Proteins of the Atlantic salmon pituitary gland at 14 °C [1-241 of 9412]

Whole pituitary glands were taken from post-smolt Atlantic salmon (about 450 g) in the control group of a ten-week warming trial, held in seawater at 15 °C and then 14 °C. The pituitary is the endocrine gland below the hypothalamus. It secretes growth hormone, prolactin and the pro-opiomelanocortin-derived hormones that regulate growth, osmoregulation and the stress response.

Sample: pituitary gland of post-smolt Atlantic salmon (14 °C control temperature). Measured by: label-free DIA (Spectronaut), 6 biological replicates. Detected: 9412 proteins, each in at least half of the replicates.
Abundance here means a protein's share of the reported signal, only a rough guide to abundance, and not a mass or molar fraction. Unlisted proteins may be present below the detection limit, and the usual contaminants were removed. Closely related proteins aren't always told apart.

LOC106600082, Histone H4	5.6%
LOC106607462, Growth hormone 2	4.2%
LOC106569359, Histone H2B	2.3%
LOC106601614, Tubulin beta chain	1.7%
H2AX, Histone H2A	1.7%
h3f3a, Histone H3	1.6%
LOC106564005, Actin, cytoplasmic 1-like	1.6%
LOC100380681, Tubulin alpha chain	1.5%
prl, Prolactin	1.2%
FABP4, Fatty acid-binding protein, adipocyte	1.1%
LOC106586921, Tubulin alpha chain	1%
VIME, Vimentin	0.78%
TBB5, Tubulin beta chain	0.66%
PDIA3, Protein disulfide-isomerase	0.61%
LOC106561706, Endoplasmin-like	0.59%
ef1a, Elongation factor 1-alpha	0.58%
ENOA, phosphopyruvate hydratase	0.54%
LOC106580784, 14-3-3 protein epsilon-like isoform X1	0.53%
LOC106607262, Synaptic vesicle membrane protein VAT-1 homolog	0.5%
G3P, Glyceraldehyde-3-phosphate dehydrogenase	0.48%
ppia1, Peptidyl-prolyl cis-trans isomerase	0.48%
LOC100196679, ATP synthase subunit beta	0.44%
tbb2c, Tubulin beta chain	0.43%
ANXA5, Annexin	0.42%
LOC100194623, Fructose-bisphosphate aldolase	0.37%
LOC106564629, Glial fibrillary acidic protein-like	0.35%
LOC106587214, Pyruvate kinase	0.35%
LOC106605407, Tubulin beta chain	0.32%
dpyl3, Dihydropyrimidinase-related protein 3 isoform X1	0.31%
LOC106606192, Actin, non-muscle 6.2	0.31%
hs90b, Heat shock protein HSP 90-beta isoform X1	0.31%
atp5a1, ATP synthase subunit alpha	0.31%
LOC106613013, Heat shock cognate 70 kDa protein-like isoform X2	0.3%
KCRB, creatine kinase	0.3%
ALDOA, Fructose-bisphosphate aldolase	0.3%
LOC106575536, Tubulin alpha chain	0.29%
p4hb, Protein disulfide-isomerase	0.29%
COF2, Cofilin-2	0.27%
LOC100194659, Ubiquitin-60S ribosomal protein L40	0.26%
EF2, Elongation factor 2	0.26%
LOC106611464, Serine/arginine-rich splicing factor 5-like	0.26%
LOC106592377, Carboxypeptidase E	0.25%
gnb2l1, Guanine nucleotide binding protein (G protein) beta polypeptide 2-like 1	0.25%
ldha, L-lactate dehydrogenase	0.25%
H2AW, Core histone macro-H2A	0.24%
crabp, Cellular retinoic acid-binding protein 1-like protein	0.24%
trf, Serotransferrin	0.23%
LOC106585868, Malate dehydrogenase	0.22%
LOC106599713, Tubulin beta chain	0.21%
RPS18, 40S ribosomal protein S18	0.21%
LOC106577905, ATP-dependent RNA helicase	0.21%
LOC106569430, Transitional endoplasmic reticulum ATPase	0.2%
ahcy, Adenosylhomocysteinase	0.19%
scg3, Secretogranin-3	0.19%
LDHB, L-lactate dehydrogenase	0.18%
LOC106583351, Triosephosphate isomerase	0.18%
UCHL1, Ubiquitin carboxyl-terminal hydrolase	0.18%
LOC106586335, Isocitrate dehydrogenase	0.18%
LOC106608154, Ras-related protein Rab-15-like	0.18%
K2C8, Keratin, type II cytoskeletal 8	0.17%
LOC106564742, Annexin	0.17%
LOC106577387, Malate dehydrogenase	0.17%
B3GLT, Beta-1,3-glucosyltransferase	0.17%
TBB1, Tubulin beta chain	0.17%
PPIA, Peptidyl-prolyl cis-trans isomerase	0.17%
ina, Alpha-internexin	0.16%, detected in 5 of 6
LOC106561079, 40S ribosomal protein S13	0.16%
LOC106590085, Tubulin beta chain	0.15%
rps25, 40S ribosomal protein S25	0.15%
RABP1, Cellular retinoic acid-binding protein 1	0.15%
LOC106587500, Coatomer subunit beta-like	0.15%
LOC106566383, phosphopyruvate hydratase	0.15%
LOC106563220, Dihydropyrimidinase-related protein 2 isoform X1	0.15%
LOC106586883, Hemopexin	0.14%
ddx39b, RNA helicase	0.14%
TPIS, Triosephosphate isomerase	0.14%
LOC106572585, Heterogeneous nuclear ribonucleoprotein A1-like isoform X1	0.14%
LOC106583606, Keratin, type I cytoskeletal 18-like	0.13%
LOC100194640, Isocitrate dehydrogenase	0.13%
LOC106595495, Complement C3	0.13%
TCPQ, T-complex protein 1 subunit theta	0.13%
MDHM, Malate dehydrogenase	0.13%
LOC106601051, Hemoglobin subunit beta-like	0.13%
LOC106561854, 60S ribosomal protein L4-B isoform X1	0.12%
LOC106584895, Histone H2A	0.12%
TDX, Peroxiredoxin	0.12%
LOC106607032, 40S ribosomal protein SA	0.12%
ubim, Ubiquitin-like protein FUBI isoform X1	0.11%
LOC106613685, Calreticulin	0.11%
LOC106560389, Desmocollin-2-like isoform X1	0.11%
LOC106589387, Actin, aortic smooth muscle	0.11%
RL10, 60S ribosomal protein L10	0.11%
LOC106567513, Dihydropyrimidinase-related protein 3-like isoform X1	0.11%
rps16, 40S ribosomal protein S16	0.11%
LOC106560589, Histidine-rich glycoprotein-like	0.11%
LOC106574724, Sodium/potassium-transporting ATPase subunit alpha	0.11%
SYF1, Pre-mRNA-splicing factor SYF1	0.11%
SFRS3, Serine/arginine-rich splicing factor 3-like	0.11%
LOC106567588, DNA-(apurinic or apyrimidinic site) lyase	0.11%
LOC100136353, Nucleoside diphosphate kinase	0.1%
tuba8l2, Tubulin alpha chain	0.1%
ACTN1, Alpha-actinin-1	0.1%
CAPSL, Calcyphosin-like protein	0.1%
LOC106561670, L-lactate dehydrogenase	0.1%
RL23A, 60S ribosomal protein L23a	0.1%
vat1, Synaptic vesicle membrane protein VAT-1 homolog	0.1%
kad, Adenylate kinase isoenzyme 1	0.1%
NDKA, Nucleoside diphosphate kinase	0.1%
LOC106582975, 60S ribosomal protein L22-like isoform X1	0.1%
KCRT, creatine kinase	0.1%
LOC106609353, Rab GDP dissociation inhibitor	0.1%
LOC106571703, Protein Z-dependent protease inhibitor-like	0.1%
LOC106563481, Peroxiredoxin-5	0.1%
RS9, 40S ribosomal protein S9	0.096%
FABP7, Fatty acid-binding protein, brain	0.095%
LOC106608170, Actin, alpha cardiac muscle 1-like	0.094%
LOC106599584, Ras-related protein Rab-2A	0.093%
RLA0, 60S acidic ribosomal protein P0	0.091%
LOC106603154, peptidylprolyl isomerase	0.091%
EPD1, Ependymin-1	0.091%
PPIB, Peptidyl-prolyl cis-trans isomerase	0.091%
LOC106587182, 60S ribosomal protein L13	0.089%
LOC106613741, Cold-inducible RNA-binding protein B-like isoform X2	0.089%
LOC106566654, 14-3-3 protein beta/alpha-2	0.089%
LOC106565032, Copine-3-like isoform X1	0.089%
LOC106582524, Tubulin alpha chain	0.088%
PP2AB, Serine/threonine-protein phosphatase	0.088%
LOC106593394, Polyadenylate-binding protein	0.088%
LOC106564313, Phosphoglycerate mutase	0.086%
LOC106569608, Calreticulin	0.086%
LOC106584187, Proteasome subunit alpha type	0.085%
rpsa, Small ribosomal subunit protein uS2	0.084%
RS4, 40S ribosomal protein S4	0.084%
LOC106587651, Transaldolase	0.083%
LOC106595370, Fascin	0.083%
VDAC2, Voltage-dependent anion-selective channel protein 2	0.083%
LOC106580568, ATP synthase subunit alpha	0.082%
LOC106577218, 40S ribosomal protein S24	0.082%
f10a1, Hsc70-interacting protein isoform X1	0.081%
RL18, 60S ribosomal protein L18	0.081%
PGK, Phosphoglycerate kinase	0.081%
MYEF2, Myelin expression factor 2	0.081%
LOC106571954, Poly(RC)-binding protein 2 isoform X1	0.079%
LOC106602804, 40S ribosomal protein S6	0.078%
LOC106582657, 14-3-3 protein beta/alpha-1	0.078%
vdac3, Voltage-dependent anion channel 3 isoform X1	0.076%
LOC106572620, Rab GDP dissociation inhibitor	0.075%
EF1G, Elongation factor 1-gamma	0.075%
RL6, 60S ribosomal protein L6	0.075%
1433B, 14-3-3 protein theta	0.075%
LOC106572957, Transketolase-like	0.075%
RL36, 60S ribosomal protein L36	0.074%
LOC106586211, D-3-phosphoglycerate dehydrogenase	0.074%
H2A, Histone H2A	0.073%
hsp90, Heat shock protein 90-beta 1	0.073%
rpl12, 60S ribosomal protein L12	0.072%
LOC106563231, Gelsolin	0.072%
LOC106613051, Tubulin beta chain	0.071%
TCPB, T-complex protein 1 subunit beta	0.071%
VDAC1, Voltage-dependent anion-selective channel protein 1	0.071%
LOC106566973, Keratin, type II cytoskeletal 8-like	0.07%
RL7A, 60S ribosomal protein L7a	0.07%
TCPA, T-complex protein 1 subunit alpha	0.069%
LOC106582927, Dolichyl-diphosphooligosaccharide--protein glycosyltransferase subunit 1	0.069%
VATA, H(+)-transporting two-sector ATPase	0.068%
LOC106612274, neuroblast differentiation-associated protein AHNAK-like	0.068%
LOC100380727, Transketolase-like protein 2	0.067%
ANXA1, Annexin	0.066%
HNRPM, Heterogeneous nuclear ribonucleoprotein M	0.066%
P84408, Histone H1	0.066%
LOC100196671, phosphopyruvate hydratase	0.066%
LOC106601190, Ras-related protein Rab-3	0.066%
LOC106566372, glutathione transferase	0.065%
snd1, Staphylococcal nuclease domain-containing protein	0.064%
LOC106601018, Heat shock 70 kDa protein-like	0.064%
LOC106601239, Aconitate hydratase, mitochondrial	0.063%
LOC106563938, Serine/arginine-rich splicing factor 1B-like	0.062%
ran, GTP-binding nuclear protein Ran	0.062%
LOC106581108, Clathrin heavy chain	0.062%
LOC100194624, Fructose-bisphosphate aldolase A	0.062%
LOC106595599, Proteasome subunit alpha type	0.062%
LOC106612607, Heterogeneous nuclear ribonucleoprotein L-like isoform X1	0.061%
LOC106563593, H(+)-transporting two-sector ATPase	0.061%
ANX13, Annexin	0.061%
PSA4, Proteasome subunit alpha type	0.061%
SMD3, Small nuclear ribonucleoprotein Sm D3	0.061%
ckm2, creatine kinase	0.06%
EF1D, Elongation factor 1-delta	0.06%
LOC100380864, KH domain-containing, RNA-binding, signal transduction-associated protein 1 isoform X1	0.059%
LOC106611176, Proteasome subunit alpha type-6	0.059%
LOC106589173, 40S ribosomal protein S15a	0.059%
atp5f1, ATP synthase subunit b	0.058%
LOC106602740, Dentin sialophosphoprotein-like	0.058%, detected in 5 of 6
ADT2, ADP/ATP translocase	0.057%
LOC106578170, Fibrinogen beta chain-like	0.057%
GRP78, 78 kDa glucose-regulated protein	0.056%
LOC106588477, Adenylyl cyclase-associated protein	0.056%
rpl21, 60S ribosomal protein L21	0.056%
pam, Peptidyl-glycine alpha-amidating monooxygenase isoform X1	0.055%
RBM4B, RNA-binding protein 4B	0.055%
LOC100195912, Elongation factor 1-delta	0.055%
LOC106605311, Lamin-A-like	0.055%
EF1A2, Elongation factor 1-alpha	0.055%
RL4A, 60S ribosomal protein L4-A	0.055%
GSTP1, Glutathione S-transferase	0.055%
hspa8, Heat shock cognate 70 kDa protein	0.054%
LOC106571588, Heat shock protein HSP 90-alpha 1-like	0.054%
LOC106573575, Ras-related protein Rab-11B-like	0.053%
LOC106573818, Calreticulin	0.053%
LOC106565229, Keratin, type I cytoskeletal 18-like	0.053%
LOC106570297, Asparagine synthetase [glutamine-hydrolyzing]	0.053%
PGAM1, Phosphoglycerate mutase	0.053%
LOC106562097, Synaptic vesicle membrane protein VAT-1 homolog-like	0.053%
LOC106562832, Spectrin alpha chain, non-erythrocytic 1-like isoform X1	0.053%
IDHP, Isocitrate dehydrogenase	0.052%
LOC106580348, T-complex protein 1 subunit gamma	0.052%
ANXA3, Annexin	0.052%
LOC106607300, V-type proton ATPase subunit a	0.052%
LOC106570083, Heterogeneous nuclear ribonucleoprotein R-like isoform X2	0.052%
rps2, 40S ribosomal protein S2	0.052%
alb1, Albumin 1	0.051%
LOC100136491, Somatolactin	0.051%
rpl35, 60S ribosomal protein L35	0.051%
apex1, DNA-(apurinic or apyrimidinic site) endonuclease	0.051%
LOC106578385, Protein disulfide-isomerase A4	0.051%
LOC106566864, Dolichyl-diphosphooligosaccharide--protein glycosyltransferase 48 kDa subunit	0.051%
RL13A, 60S ribosomal protein L13a	0.05%
RL30, 60S ribosomal protein L30	0.05%
rps8, 40S ribosomal protein S8	0.05%
RS11, 40S ribosomal protein S11	0.05%
LOC106561857, Annexin	0.049%
S10I, Protein S100	0.049%
LOC106571672, Eukaryotic translation initiation factor 2 subunit 1	0.049%
psmc2, 26S protease regulatory subunit 7	0.049%
ALDR, Aldose reductase	0.048%
LOC106568494, Nose resistant to fluoxetine protein 6-like	0.048%, detected in 5 of 6
NEC2, Neuroendocrine convertase 2	0.048%
PRDX4, Peroxiredoxin-4	0.048%
LOC106603064, Pyruvate dehydrogenase E1 component subunit alpha	0.048%
GBB1, Guanine nucleotide-binding protein G(I)/G(S)/G(T) subunit beta-1 isoform X1	0.047%
VATB2, Vacuolar proton pump subunit B	0.047%

Growth hormone 2 and prolactin are among the most abundant proteins, which marks this as hormone-secreting tissue, and ER chaperones such as endoplasmin and protein disulfide-isomerases are prominent. Histones rank high, as expected in a small, densely cellular gland.